# Mus musculus Pcdh10 (Protocadherin 10)

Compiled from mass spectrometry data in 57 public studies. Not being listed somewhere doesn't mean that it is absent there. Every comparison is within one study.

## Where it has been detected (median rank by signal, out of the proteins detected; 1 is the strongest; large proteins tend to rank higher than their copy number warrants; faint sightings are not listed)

cerebrospinal fluid: rank 780 of 1900 (4 studies, 700 to 1000)
thalamus: rank 2100 of 8800 (1 study)
prefrontal cortex: rank 1800 of 5600 (4 studies, 1600 to 1900)
cerebral cortex: rank 2100 of 7000 (5 studies, 530 to 4000)
olfactory bulb: rank 1900 of 5200 (2 studies, 1700 to 2000)
cortical neurons: rank 2400 of 6900 (3 studies, 760 to 4100)
primary neurons: rank 2900 of 9200 (1 study)
striatum: rank 2400 of 5600 (4 studies, 1900 to 2800)
hypothalamus: rank 2600 of 6200 (4 studies, 2000 to 3000)
brain: rank 2800 of 6000 (17 studies, middle half 2400 to 3000)
hippocampus: rank 3000 of 6700 (11 studies, middle half 2500 to 3600)
mixed forebrain culture: rank 2100 of 3300 (1 study)
cortex: rank 3100 of 6700 (1 study)
kidney: rank 4400 of 11000 (1 study)
nucleus accumbens: rank 3600 of 5400 (1 study)
hippocampal neurons: rank 4500 of 8000 (1 study)
spinal cord stem cell cultures: rank 4500 of 7700 (1 study)

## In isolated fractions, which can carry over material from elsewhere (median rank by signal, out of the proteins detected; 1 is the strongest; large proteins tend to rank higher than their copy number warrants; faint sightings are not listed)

forebrain, integral membranes: rank 560 of 1900 (1 study)
cerebral cortex, synaptoneurosomes: rank 1200 of 8600 (1 study)
striatum, synaptosomes: rank 2200 of 7800 (1 study)
cerebral cortex, synaptosomes: rank 2400 of 8100 (1 study)

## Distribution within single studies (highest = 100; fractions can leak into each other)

brain 100, liver 20, kidney 13
brain 100, liver 60, kidney 49
frontal cortex 100, olfactory bulb 97, striatum 79, tectum 70, down to cerebellum 21

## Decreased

4 weeks vs 1 week of age, in brain of C57BL/6J mice: 1.9× (n=9)

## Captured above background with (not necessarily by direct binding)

anti-IgLON5 antibody-induced IgLON5 cluster proximity labeling vs control IgG labeling, in primary hippocampal neurons from wild-type neonatal mice cultured to DIV12, biotinylated by antibody-guided proximity labeling: 4.3× (n=4)
PSD-targeted TurboID vs no TurboID, in streptavidin pull-downs from somatosensory cortex of Tlx3-Cre mice (layer 5 IT neurons): 2.3× (n=2)
PSD-targeted TurboID vs no TurboID, in streptavidin pull-downs from somatosensory cortex of Sim1-Cre mice (layer 5 PT neurons): 2.2× (n=2)

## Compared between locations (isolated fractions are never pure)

brain capillary fraction vs whole brain lysate, in Mus musculus: quantified only in whole brain (n=4)
cerebellum vs frontal cortex, in Mus musculus: 4.3× lower (n=8)
kidney vs brain, in Mus musculus: 7.5× lower (n=2)
kidney vs brain, in Mus musculus: 2.1× lower (n=2)
liver vs brain, in Mus musculus: 5.1× lower (n=2)
liver vs brain, in Mus musculus: 1.7× lower (n=2)